dps, DNA protection during starvation protein in Yersinia pestis

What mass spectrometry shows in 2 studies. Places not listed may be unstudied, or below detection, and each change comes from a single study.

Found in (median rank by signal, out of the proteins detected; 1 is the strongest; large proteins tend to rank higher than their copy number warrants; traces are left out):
- flea proventriculus (Yersinia pestis with Xenopsylla cheopis) | rank 280 of 1300 (1 study)
- cultured cells | rank 450 of 1600 (1 study)

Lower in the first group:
- Yersinia pestis KIM10+ grown in LB broth at 21 °C to mid-exponential phase; hdfR deletion vs wild type, grown at 21 °C: 1.9× (n=5)
- Yersinia pestis KIM10+ grown in LB broth at 37 °C to mid-exponential phase; hdfR deletion vs wild type, grown at 37 °C: 2.4× (n=5)